Oryza sativa Os06g0320000 – Thioredoxin-like protein Clot

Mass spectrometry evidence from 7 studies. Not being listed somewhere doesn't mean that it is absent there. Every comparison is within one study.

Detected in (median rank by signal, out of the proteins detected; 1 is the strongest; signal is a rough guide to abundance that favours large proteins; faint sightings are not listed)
- cultured cells: rank 820 of 1900 (1 study)
- seed: rank 1500 of 6000 (1 study)
- leaf: rank 1800 of 7500 (5 studies, 770 to 4900)
- seedling: rank 2400 of 4200 (1 study)

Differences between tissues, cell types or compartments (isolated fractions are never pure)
- Oryza sativa | seed vs leaf | 5-fold higher (n=3)